== Isoprenol exposure in an isoprenol-tolerance strain of Pseudomonas putida KT2440 (HGL0638) grown on glucose ==

Isoprenol (3-methyl-3-buten-1-ol) is a five-carbon alcohol that can be upgraded to jet fuel. At higher concentrations it inhibits the growth of Pseudomonas putida KT2440, which can also use it as a carbon source. This study used adaptive laboratory evolution to obtain KT2440-derived strains with better isoprenol tolerance. Here one of these strains, HGL0638, was grown in M9 minimal medium with glucose, with or without added isoprenol, and its whole-cell proteome was compared.

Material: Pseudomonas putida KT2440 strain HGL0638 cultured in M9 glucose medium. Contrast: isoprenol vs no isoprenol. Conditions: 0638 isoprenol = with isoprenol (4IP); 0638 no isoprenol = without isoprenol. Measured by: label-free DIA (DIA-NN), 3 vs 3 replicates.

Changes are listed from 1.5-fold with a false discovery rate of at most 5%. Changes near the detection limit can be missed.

Of 1813 proteins compared, 117 were higher and 218 lower in “0638 isoprenol” than in “0638 no isoprenol”.

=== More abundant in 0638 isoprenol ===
- Coniferyl alcohol dehydrogenase (calA)	260x, 3/3 agree
- Probable HTH-type transcriptional regulator TtgR (ttgR)	25x, 3/3 agree
- Phytanoyl-CoA dioxygenase (PP_2807)	25x, 3/3 agree
- Acetyl-CoA acetyltransferase (PP_2215)	17x, 3/3 agree
- Response regulator (czcR-III)	14x, 2/2 agree
- 3-hydroxyacyl-CoA dehydrogenase type-2 (fadBA)	12x, 3/3 agree
- Multidrug efflux transport system-putative membrane fusion protein (mdtA)	12x, 3/3 agree
- histidine kinase (phoQ)	11x, 3/3 agree
- Outer membrane protein H1 (oprH)	11x, 3/3 agree
- Probable proton/glutamate-aspartate symporter (gltP)	9.6x, 3/3 agree
- C4-dicarboxylate transport transcriptional regulatory protein (dctD-II)	7.9x, 3/3 agree
- Acyl-CoA synthetase (PP_2213)	5.8x, 3/3 agree
- Transcriptional regulator (PP_3539)	5.3x, 3/3 agree
- Alcohol dehydrogenase, NAD(P)-dependent (yqhD)	5.2x, 3/3 agree
- Protease HtpX (htpX)	5.2x, 3/3 agree
- Aldehyde dehydrogenase (aldA)	5x, 3/3 agree
- Probable efflux pump periplasmic linker TtgA (ttgA)	4.9x, 3/3 agree
- Long-chain-fatty-acid-CoA ligase (PP_4063)	4.8x, 3/3 agree
- 8-amino-7-oxononanoate synthase (bioF)	4.7x, 3/3 agree
- Transporter (yegH)	4.7x, 3/3 agree
- Hydrolase (ycaC-IV)	4.5x, 3/3 agree
- Two component system DNA-binding transcriptional dual regulator (phoP)	4.4x, 3/3 agree
- Probable efflux pump outer membrane protein TtgC (ttgC)	3.6x, 3/3 agree
- Iron(III) iron ABC transporter, periplasmic iron-binding protein (fbpA)	3.5x, 3/3 agree
- Glutamate / aspartate ABC transporter-permease subunit (gltJ)	3.5x, 3/3 agree
- hydroxymethylglutaryl-CoA lyase (mvaB)	3.3x, 3/3 agree
- Outer membrane efflux protein (PP_4923)	3.3x, 3/3 agree
- C4-type zinc finger protein, DksA/TraR family (PP_2220)	3.2x, 3/3 agree
- HTH-type transcriptional regulator nfxB (nfxB)	3.2x, 3/3 agree
- Exported protein (PP_5382)	3.2x, 3/3 agree
- Glutaminase-asparaginase (ansB)	3.1x, 3/3 agree
- Histidine-specific outer membrane porin D (opdC)	3.1x, 3/3 agree
- tRNA (guanine-N(1)-)-methyltransferase (trmD)	3.1x, 3/3 agree
- Sulfate transporter CysZ (cysZ)	3x, 3/3 agree
- Glycerol kinase (glpK)	2.9x, 3/3 agree
- K(+)/H(+) antiporter subunit A/B (mrpAB)	2.9x, 2/2 agree
- DUF4214 domain-containing protein (PP_1794)	2.8x, 3/3 agree
- Tim44-like domain-containing protein (PP_5353)	2.8x, 3/3 agree
- Biotin synthase (bioB)	2.8x, 3/3 agree
- copR	2.7x, 3/3 agree
- Probable malate:quinone oxidoreductase 2 (mqo2)	2.6x, 3/3 agree
- Nuclease SbcCD subunit C (sbcC)	2.5x, 3/3 agree
- copB	2.5x, 3/3 agree
- Dihydrolipoamide acetyltransferase component of pyruvate dehydrogenase complex (bkdB)	2.4x, 3/3 agree
- pstS	2.4x, 3/3 agree
- DNA translocase FtsK (ftsK)	2.4x, 3/3 agree
- copA	2.4x, 3/3 agree
- Glutamate / aspartate ABC transporter-ATP binding subunit (gltL)	2.3x, 3/3 agree
- Flavin reductase like domain-containing protein (PP_1398)	2.3x, 3/3 agree
- GST N-terminal domain-containing protein (PP_1822)	2.3x, 3/3 agree
- Ribonuclease T (rnt)	2.2x, 3/3 agree
- Glutamate/aspartate import permease protein GltK (gltK)	2.2x, 3/3 agree
- Metal-binding protein (PP_5378)	2.2x, 3/3 agree
- Ribosomal RNA large subunit methyltransferase J (rlmJ)	2.2x, 3/3 agree
- NADPH-dependent curcumin/dihydrocurcumin reductase (curA)	2.1x, 3/3 agree
- HTH-type transcriptional regulator HexR (hexR)	2x, 3/3 agree
- Cytochrome c domain-containing protein (PP_4289)	2x, 3/3 agree
- Lipoprotein (PP_2462)	2x, 3/3 agree
- Excisionase domain protein (PP_4151)	2x, 3/3 agree
- MotA/TolQ/ExbB proton channel family protein (PP_1898)	2x, 3/3 agree
- Isocitrate dehydrogenase [NADP] (idh)	1.9x, 3/3 agree
- Monooxygenase subunit (PP_3644)	1.9x, 3/3 agree
- Ornithine carbamoyltransferase (argF)	1.9x, 3/3 agree
- Mechanosensing system component YbdG (mscMB)	1.9x, 3/3 agree
- Iron-sulfur cluster insertion protein ErpA (erpA)	1.9x, 3/3 agree
- mioC	1.9x, 3/3 agree
- Gamma-glutamylputrescine oxidase (puuB)	1.8x, 3/3 agree
- NADH-dependent flavin oxidoreductase, Oye family (PP_2486)	1.8x, 3/3 agree
- Metal-binding protein (PP_5377)	1.8x, 3/3 agree
- Oxaloacetate decarboxylase (PP_1389)	1.8x, 3/3 agree
- S1 motif domain-containing protein (PP_4563)	1.8x, 3/3 agree
- Ribosomal RNA small subunit methyltransferase J (rsmJ)	1.8x, 3/3 agree
- Bifunctional protein FolD 2 (folD2)	1.8x, 3/3 agree
- Outer membrane lipoprotein (slyB)	1.8x, 3/3 agree
- S-adenosylmethionine synthase (metK)	1.8x, 3/3 agree
- Acetolactate synthase (PP_1157)	1.8x, 3/3 agree
- 3-hydroxyisobutyrate dehydrogenase (mmsB)	1.7x, 3/3 agree
- Peptidyl-prolyl cis-trans isomerase (ppiB)	1.7x, 3/3 agree
- Sec translocon accessory complex subunit YajC (yajC)	1.7x, 3/3 agree
- Small heat shock protein IbpA (ibpA)	1.7x, 3/3 agree
- Glutathione S-transferase family protein (PP_2474)	1.7x, 3/3 agree
- 2-ketoaldonate reductase / hydroxypyruvate/glyoxylate reductase (ghrB)	1.7x, 3/3 agree
- gntP	1.7x, 3/3 agree
- Ribosomal RNA small subunit methyltransferase D (PP_5114)	1.7x, 3/3 agree
- Fatty acid oxidation complex subunit alpha (fadB)	1.7x, 3/3 agree
- Thioredoxin peroxidase (tsaA)	1.7x, 3/3 agree
- 3-ketoacyl-CoA thiolase (fadA)	1.7x, 3/3 agree
- Glutamate--tRNA ligase (gltX)	1.7x, 3/3 agree
- Ribonucleoside-diphosphate reductase (nrdA)	1.7x, 3/3 agree
- DNA-binding dual transcriptional regulator OmpR (ompR)	1.7x, 3/3 agree
- Phosphomethylpyrimidine synthase (thiC)	1.7x, 3/3 agree
- Magnesium and cobalt efflux protein CorC (corC)	1.7x, 3/3 agree
- Saccharopine dehydrogenase (PP_2928)	1.7x, 3/3 agree
- tRNA-specific 2-thiouridylase MnmA (mnmA)	1.7x, 3/3 agree
- Imelysin-like domain-containing protein (PP_0913)	1.6x, 3/3 agree
- ABC transporter, ATP-binding protein (PP_1078)	1.6x, 3/3 agree
- Argininosuccinate synthase (argG)	1.6x, 3/3 agree
- methylmalonate-semialdehyde dehydrogenase (CoA acylating) (mmsA-II)	1.6x, 3/3 agree
- DUF1883 domain-containing protein (PP_3825)	1.6x, 3/3 agree
- RNA polymerase-associated protein RapA (rapA)	1.6x, 3/3 agree
- ilvB	1.6x, 3/3 agree
- Ribosomal protein uL3 glutamine methyltransferase (prmB)	1.5x, 3/3 agree
- Gluconokinase (gnuK)	1.5x, 3/3 agree
- Glutamate / aspartate ABC transporter-periplasmic binding protein (gltI)	1.5x, 3/3 agree
- Outer membrane porin F (oprF)	1.5x, 3/3 agree
- Cofactor of beta-methylthiolation of ribosomal protein S12 (ycaO)	1.5x, 3/3 agree
- tRNA sulfurtransferase (thiI)	1.5x, 3/3 agree
- Fe/S biogenesis protein NfuA (nfuA)	1.5x, 3/3 agree
- Peptidyl-prolyl cis-trans isomerase (fklB-I)	1.5x, 3/3 agree
- Diaminopimelate decarboxylase (lysA-I)	1.5x, 3/3 agree
- Isoquinoline 1-oxidoreductase, beta subunit (PP_3622)	1.5x, 3/3 agree
- SsrA-binding protein (smpB)	1.5x, 3/3 agree

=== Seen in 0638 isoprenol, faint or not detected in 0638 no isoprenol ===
- Transcriptional regulator (Arc domain-containing) (PP_4470)	3/3 replicates
- Surface adhesion protein (PP_0168)	3/3 replicates
- Sodium-cystine symporter (tcyP)	3/3 replicates
- Isoquinoline 1-oxidoreductase subunit alpha (iorA-II)	3/3 replicates
- Multidrug efflux RND outer membrane protein OprN (oprN)	3/3 replicates

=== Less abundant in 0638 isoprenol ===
- dihydrouracil dehydrogenase (NAD(+)) (pydX)	39x, 3/3 agree
- Beta-propeller fold lactonase family protein (PP_5392)	23x, 3/3 agree
- Hydrolase (PP_2678)	22x, 3/3 agree
- Glycine-glutamate dipeptide porin (opdP)	22x, 2/2 agree
- Uncharacterized protein (PP_2277)	20x, 3/3 agree
- Propionyl-CoA:succinate CoA transferase (scpC)	19x, 3/3 agree
- Cytochrome c oxidase subunit, cbb3-type (ccoO-I)	19x, 3/3 agree
- Acetyl-coenzyme A synthetase 1 (acsA1)	18x, 3/3 agree
- Transporter (PP_0241)	17x, 2/2 agree
- dsbE	15x, 3/3 agree
- Cbb3-type cytochrome c oxidase subunit (ccoP-I)	14x, 3/3 agree
- FixH family protein (PP_4260)	14x, 2/2 agree
- cytochrome-c oxidase (ccoN-II)	13x, 3/3 agree
- Isocitrate lyase (aceA)	11x, 3/3 agree
- Universal stress protein family (PP_3288)	11x, 3/3 agree
- Cbb3-type cytochrome c oxidase subunit (ccoP-II)	11x, 3/3 agree
- Mannose/glucose ABC transporter, permease protein (gtsB)	10x, 3/3 agree
- Porin domain-containing protein (PP_2662)	10x, 3/3 agree
- RNA polymerase sigma factor RpoS (rpoS)	8.7x, 3/3 agree
- Cytochrome c4 (cc)	8.7x, 3/3 agree
- Coproporphyrinogen-III oxidase (hemN)	8.7x, 3/3 agree
- Peroxidase (PP_0235)	8.4x, 3/3 agree
- 2-ketogluconokinase (kguK)	8.2x, 3/3 agree
- Pentapeptide repeat family protein (PP_2673)	8.1x, 3/3 agree
- Quinoprotein alcohol dehydrogenase PedH (pedH)	7.9x, 3/3 agree
- Cytochrome c oxidase subunit, cbb3-type (ccoO-II)	7.9x, 3/3 agree
- Catalase (katA)	7.6x, 3/3 agree
- Choline / betaine / carnitine ABC transporter-ATP binding subunit (cbcV)	7.4x, 3/3 agree
- Synthetase (PP_1111)	7.3x, 3/3 agree
- Medium-chain-fatty-acid CoA ligase (PP_0763)	7.3x, 3/3 agree
- dppA	7.2x, 3/3 agree
- Mannose/glucose ABC transporter, permease protein (gtsC)	7.2x, 3/3 agree
- High-affinity branched-chain amino acid transport ATP-binding protein (livF-II)	7.2x, 2/2 agree
- Carbamate kinase (arcC)	7.1x, 3/3 agree
- cysteine synthase (PP_1113)	7x, 3/3 agree
- Iron-sulfur cluster-binding protein (PP_4259)	6.9x, 3/3 agree
- ABC efflux transporter, ATP-binding protein (PP_2668)	6.9x, 3/3 agree
- Uncharacterized protein (PP_5391)	6.8x, 3/3 agree
- Taurine ABC transporter periplasmic binding subunit (tauA)	6.7x, 3/3 agree
- aapP	6.7x, 3/3 agree
- DUF5064 domain-containing protein (PP_0998)	6.5x, 3/3 agree
- Universal stress protein family (PP_2648)	6.5x, 3/3 agree
- Azurin (PP_4870)	6.1x, 3/3 agree
- Aldehyde dehydrogenase (aldB-II)	6x, 3/3 agree
- Cell division protein ZapA (PP_5202)	6x, 3/3 agree
- Ornithine carbamoyltransferase, catabolic (arcB)	5.9x, 3/3 agree
- Arginine deiminase (arcA)	5.8x, 3/3 agree
- Quinoprotein dehydrogenase-associated SoxYZ-like carrier (PP_2677)	5.7x, 3/3 agree
- Methionine/glutamine aminotransferase (PP_0858)	5.7x, 3/3 agree
- Lipoprotein (PP_4319)	5.3x, 3/3 agree
- PqqA peptide cyclase (pqqE)	5.2x, 3/3 agree
- Methyl-accepting chemotaxis transducer (PP_2310)	5.1x, 3/3 agree
- N-methylproline demethylase (stcD)	5.1x, 3/3 agree
- Dipeptide ABC transporter-periplasmic binding protein (dppA-II)	5.1x, 3/3 agree
- Transcriptional regulatory protein AlgQ (algQ)	4.9x, 3/3 agree
- Prolyl oligopeptidase family protein (PP_0375)	4.8x, 3/3 agree
- PhoH family protein (PP_1291)	4.8x, 3/3 agree
- TIGR02647 family protein (PP_0181)	4.7x, 3/3 agree
- D-lactate dehydrogenase (cytochrome) (dld2)	4.7x, 2/2 agree
- cysP	4.6x, 3/3 agree
- Cytochrome b (petB)	4.6x, 3/3 agree
- Integration host factor subunit alpha (ihfA)	4.6x, 3/3 agree
- CheV-like chemotaxis protein (PP_2128)	4.5x, 3/3 agree
- NAD(P)H quinone oxidoreductase (PP_3720)	4.5x, 2/2 agree
- D-alanine, beta-alanine, D-serine, glycine permease (cycA)	4.4x, 2/2 agree
- Ubiquinol--cytochrome c reductase, cytochrome c1 (petC)	4.3x, 3/3 agree
- Polyamine ABC transporter, periplasmic polyamine-binding protein (PP_0412)	4.3x, 3/3 agree
- Mannose/glucose ABC transporter-ATP binding subunit (gtsD)	4.2x, 3/3 agree
- Pyrroloquinoline-quinone synthase (pqqC)	4x, 3/3 agree
- Ubiquinol-cytochrome c reductase iron-sulfur subunit (petA)	3.9x, 3/3 agree
- Quinoprotein alcohol dehydrogenase PedE (pedE)	3.9x, 3/3 agree
- Major cold shock protein (cspA-I)	3.9x, 3/3 agree
- Acetyltransferase, GNAT family (PP_0541)	3.9x, 3/3 agree
- 2,3-dihydroxy-2,3-dihydro-p-cumate dehydrogenase (PP_3547)	3.7x, 3/3 agree
- C4-dicarboxylate transport protein (dctA)	3.7x, 3/3 agree
- Methyl-accepting chemotaxis protein McpS (mcpS)	3.6x, 3/3 agree
- Mannose/glucose ABC transporter, glucose-binding periplasmic protein (gtsA)	3.6x, 3/3 agree
- Sulfate/thiosulfate import ATP-binding protein CysA (cysA)	3.6x, 3/3 agree
- Peptidase (yegQ)	3.6x, 2/2 agree
- Glycerol metabolism activator (agmR)	3.4x, 3/3 agree
- Succinylglutamate desuccinylase (astE)	3.4x, 3/3 agree
- Carbohydrate-selective porin (oprB-I)	3.4x, 3/3 agree
- 3-carboxy-cis,cis-muconate cycloisomerase (pcaB)	3.3x, 2/2 agree
- N-carbamoyl-beta-alanine amidohydrolase/allantoine amidohydrolase 2 (hyuC)	3.3x, 3/3 agree
- Cytochrome c-type biogenesis protein CcmE (ccmE)	3.2x, 3/3 agree
- Cytochrome oxidase biogenesis protein (PP_2379)	3.2x, 3/3 agree
- histidine kinase (PP_0887)	3.2x, 3/3 agree
- PqqA binding protein 1 (pqqD1)	3.2x, 3/3 agree
- Outer membrane protein OprG (oprG)	3.2x, 3/3 agree
- Hydrolase, isochorismatase family (PP_2233)	3.1x, 3/3 agree
- Photosynthetic apparatus regulatory protein RegA (regA)	3.1x, 3/3 agree
- Oxalate/formate antiporter (PP_0288)	3.1x, 3/3 agree
- Coenzyme PQQ synthesis protein B (pqqB)	3x, 3/3 agree
- Epimerase (kguE)	3x, 3/3 agree
- NAD(P) transhydrogenase subunit beta (pntB)	3x, 3/3 agree
- Uncharacterized protein (PP_0430)	3x, 3/3 agree
- UvrABC system protein B (uvrB)	3x, 3/3 agree
- histidine kinase (PP_0769)	2.9x, 3/3 agree
- DUF1652 domain-containing protein (PP_3504)	2.9x, 3/3 agree
- Phosphonate dehydrogenase (ptxD)	2.8x, 3/3 agree
- Omega-amidase YafV (PP_0859)	2.8x, 3/3 agree
- D-2-hydroxyglutarate dehydrogenase (PP_5154)	2.8x, 3/3 agree
- 2-C-methyl-D-erythritol 2,4-cyclodiphosphate synthase (ispF)	2.8x, 2/2 agree
- Ribosome hibernation promoting factor (hpf)	2.8x, 3/3 agree
- AAA+ ATPase domain-containing protein (PP_1372)	2.7x, 3/3 agree
- aruG	2.7x, 3/3 agree
- Cation/acetate symporter ActP (actP-I)	2.7x, 3/3 agree
- Polyhydroxyalkanoate granule-associated protein GA2 (PP_5007)	2.7x, 3/3 agree
- HTH-type transcriptional regulator PtxS (ptxS)	2.7x, 3/3 agree
- Class 3 aminotransferase (PP_4154)	2.6x, 3/3 agree
- DNA-binding response regulator UhpA (uhpA)	2.6x, 3/3 agree
- N-succinylglutamate 5-semialdehyde dehydrogenase (astD)	2.6x, 3/3 agree
- Methyl-accepting chemotaxis transducer (PP_0584)	2.6x, 3/3 agree
- Carboxymuconolactone decarboxylase-like domain-containing protein (PP_2422)	2.6x, 3/3 agree
- aapJ	2.6x, 3/3 agree
- DNA-binding stress protein (dps)	2.6x, 3/3 agree
- Aldehyde dehydrogenase (aldB-I)	2.6x, 3/3 agree
- Integration host factor subunit beta (ihfB)	2.6x, 3/3 agree
- paaH	2.6x, 3/3 agree
- Glycosyl transferase, group 2 family protein (PP_1792)	2.6x, 3/3 agree
- Response regulator (PP_5324)	2.5x, 3/3 agree
- Dipeptide ABC transporter-periplasmic binding protein (dppA-III)	2.5x, 3/3 agree
- N-succinylarginine dihydrolase (astB)	2.5x, 3/3 agree
- Putative aliphatic sulfonates-binding protein (PP_3528)	2.5x, 2/2 agree
- Helicase HerA central domain-containing protein (PP_4448)	2.4x, 3/3 agree
- Adenylate kinase (adk)	2.4x, 3/3 agree
- Uncharacterized protein (PP_3904)	2.4x, 3/3 agree
- Putative 4-hydroxy-4-methyl-2-oxoglutarate aldolase (PP_2084)	2.3x, 3/3 agree
- Aerotaxis receptor (PP_2111)	2.3x, 3/3 agree
- Ribose ABC transporter, periplasmic ribose-binding subunit (rbsB)	2.3x, 3/3 agree
- Flagellin (fliC)	2.3x, 3/3 agree
- Alanine racemase, catabolic (dadX)	2.3x, 2/2 agree
- Delta(1)-pyrroline-2-carboxylate/Delta(1)-piperideine-2-carboxylate reductase (dpkA)	2.2x, 3/3 agree
- Histidine ammonia-lyase (hutH)	2.2x, 3/3 agree
- Quinone reductase (chrR)	2.2x, 3/3 agree
- NAD-specific glutamate dehydrogenase (gdhB)	2.2x, 3/3 agree
- Rhodanese domain-containing protein (PP_2666)	2.2x, 3/3 agree
- Phosphoenolpyruvate carboxylase (ppc)	2.2x, 3/3 agree
- ntrC	2.2x, 3/3 agree
- Arsenate reductase (yfgD)	2.1x, 3/3 agree
- Isocitrate dehydrogenase [NADP] (icd)	2.1x, 3/3 agree
- NLPA lipoprotein (plpB)	2.1x, 3/3 agree
- Protein kinase (yeaG)	2.1x, 3/3 agree
- Choline / betaine / carnitine ABC transporter-substrate binding protein (cbcX)	2.1x, 3/3 agree
- Lipoprotein (PP_2121)	2.1x, 3/3 agree
- Serine/threonine protein kinase (PP_1738)	2x, 2/2 agree
- Glutathione S-transferase (PP_0183)	2x, 3/3 agree
- Ubiquinone biosynthesis O-methyltransferase (ubiG)	2x, 3/3 agree
- Transcription regulatory protein (Pca regulon) (pcaR)	2x, 3/3 agree
- Glycine oxidase (thiO)	2x, 3/3 agree
- Branched-chain amino acid ABC transporter, periplasmic amino acid-binding protein (BraC-like) (PP_4867)	1.9x, 3/3 agree
- braF	1.9x, 3/3 agree
- Beta-ketothiolase BktB (bktB)	1.9x, 3/3 agree
- Flagellar brake protein YcgR (ycgR)	1.9x, 3/3 agree
- Arginine N-succinyltransferase, subunit alpha (astA-II)	1.9x, 3/3 agree
- Beta-hexosaminidase (nagZ)	1.9x, 3/3 agree
- Transporter (PP_2380)	1.9x, 3/3 agree
- Flagellar secretion chaperone FliS (fliS)	1.9x, 3/3 agree
- braC	1.9x, 3/3 agree
- Methyl-accepting chemotaxis protein McpQ (mcpQ)	1.9x, 3/3 agree
- Chemotaxis protein CheA (cheA)	1.9x, 3/3 agree
- DUF6602 domain-containing protein (PP_3707)	1.9x, 3/3 agree
- Gluconate 2-dehydrogenase cytochrome c subunit (PP_3382)	1.9x, 3/3 agree
- Glucose-6-phosphate 1-dehydrogenase (zwfB)	1.9x, 3/3 agree
- PP_0985	1.8x, 3/3 agree
- braG	1.8x, 3/3 agree
- Probable ATP-binding protein YheS (yheS)	1.8x, 3/3 agree
- Bifunctional uridylyltransferase/uridylyl-removing enzyme (glnD)	1.8x, 3/3 agree
- DNA-binding protein HU-alpha (hupA)	1.8x, 3/3 agree
- Glutathione S-transferase family protein (PP_1347)	1.8x, 3/3 agree
- Uncharacterized protein (PP_0299)	1.8x, 3/3 agree
- Glutathione S-transferase family protein (PP_1821)	1.8x, 3/3 agree
- Acetylornithine deacetylase (argE)	1.8x, 3/3 agree
- Glycine dehydrogenase (decarboxylating) 1 (gcvP1)	1.7x, 3/3 agree
- D-isomer specific 2-hydroxyacid dehydrogenase family protein (PP_4316)	1.7x, 3/3 agree
- DNA-binding response regulator (PP_1635)	1.7x, 3/3 agree
- Metallopeptidase (PP_2238)	1.7x, 3/3 agree
- DUF484 family protein (PP_5229)	1.7x, 3/3 agree
- Flagellar motor rotation protein (motB)	1.7x, 3/3 agree
- Transaldolase (tal)	1.7x, 3/3 agree
- NADP-dependent malic enzyme (maeB)	1.7x, 3/3 agree
- anr	1.7x, 3/3 agree
- Long-chain acyl-CoA thioester hydrolase (PP_5331)	1.7x, 3/3 agree
- Periplasmic cystine-binding protein (fliY)	1.7x, 3/3 agree
- L-lactate dehydrogenase (lldD)	1.7x, 3/3 agree
- ATP-dependent serine protease (clpA)	1.6x, 3/3 agree
- Aminopeptidase N (pepN)	1.6x, 3/3 agree
- ATPase, AAA family (PP_4573)	1.6x, 3/3 agree
- Transcriptional regulatory protein AlgP (algP)	1.6x, 3/3 agree
- Cytokinin riboside 5'-monophosphate phosphoribohydrolase (PP_4871)	1.6x, 3/3 agree
- Diaminopimelate epimerase (dapF)	1.6x, 3/3 agree
- CAIB/BAIF family protein (PP_1475)	1.6x, 3/3 agree
- Fumarate hydratase class II (fumC)	1.6x, 3/3 agree
- Transcriptional regulator MvaT, P16 subunit (PP_3693)	1.6x, 3/3 agree
- L-threonine aldolase (ltaE)	1.6x, 3/3 agree
- Short-chain dehydrogenase (PP_0738)	1.6x, 3/3 agree
- Aconitate isomerase (prpF)	1.6x, 3/3 agree
- Protein phosphatase CheZ (cheZ)	1.5x, 3/3 agree
- ATP phosphoribosyltransferase regulatory subunit (hisZ)	1.5x, 3/3 agree
- Spermidine/putrescine ABC transporter-periplasmic subunit (spuE)	1.5x, 3/3 agree
- Elongation factor Tu-A (tufA)	1.5x, 3/3 agree
- Shikimate 5-dehydrogenase (PP_3768)	1.5x, 3/3 agree
- Lysine / arginine / ornithine ABC transporter-periplasmic binding protein (argT)	1.5x, 3/3 agree
- Phosphomannomutase/phosphoglucomutase (algC)	1.5x, 3/3 agree
- AMP nucleosidase (amn)	1.5x, 3/3 agree

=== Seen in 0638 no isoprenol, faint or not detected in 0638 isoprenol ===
- histidine kinase (PP_2664)	3/3 replicates
- Heat shock protein, HSP20 family (PP_3234)	3/3 replicates
- dihydrouracil dehydrogenase (NAD(+)) (pydA)	3/3 replicates
- gacA	3/3 replicates
- Lipoprotein (PP_1153)	3/3 replicates
- 2-ketogluconate transporter, putative (kguT)	3/3 replicates
- Putative aliphatic sulfonates-binding protein (ssuA)	3/3 replicates
- Aliphatic sulfonates import ATP-binding protein SsuB (ssuB)	3/3 replicates
- Isovaleryl-CoA dehydrogenase, mitochondrial (ivd)	3/3 replicates
- L-seryl-tRNA(Sec) selenium transferase (selA)	3/3 replicates
- D-ribose pyranase (rbsD)	3/3 replicates
- aspC	3/3 replicates
- arcD	3/3 replicates

Coniferyl alcohol dehydrogenase (calA) rises most steeply, together with other alcohol and aldehyde dehydrogenases (yqhD, aldA) and acyl-CoA enzymes that could route the alcohol into central metabolism. The TtgABC solvent efflux pump and its repressor TtgR also go up, matching the role of this pump in tolerance to organic solvents. Several cbb3-type cytochrome c oxidase subunits, isocitrate lyase and the stationary-phase sigma factor RpoS are lower with isoprenol.